**PP_3014 Lipoprotein in Pseudomonas putida**

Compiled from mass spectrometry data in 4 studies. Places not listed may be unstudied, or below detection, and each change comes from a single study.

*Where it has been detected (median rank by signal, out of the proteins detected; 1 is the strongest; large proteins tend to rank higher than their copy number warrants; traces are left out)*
- cultured cells [#1700 of 2700 (2 studies, 860 to 2500)]

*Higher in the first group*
- CRISPRi PP_0368+PP_0751+PP_0813 vs control strain [Pseudomonas putida KT2440 CRISPRi strains engineered for isoprenol production]: 2.8× (n=3)

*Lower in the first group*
- 0.2 mM NaF vs no NaF in crcB deletion [Pseudomonas putida KT2440 cells in early exponential growth]: 1.6× (n=3)